## agl12, Low-salt glycan biosynthesis protein Agl12 in Haloferax volcanii [D4GU72]

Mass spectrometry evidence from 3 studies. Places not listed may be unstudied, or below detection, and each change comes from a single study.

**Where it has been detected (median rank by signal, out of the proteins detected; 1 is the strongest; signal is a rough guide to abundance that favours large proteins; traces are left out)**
* cultured cells [rank 330 of 2100 (2 studies, 200 to 460)]

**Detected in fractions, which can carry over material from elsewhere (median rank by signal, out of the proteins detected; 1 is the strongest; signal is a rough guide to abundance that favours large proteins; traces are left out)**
* cultured cells, soluble fraction [rank 130 of 2200 (1 study)]
* cultured cells, membranes [rank 280 of 2200 (1 study)]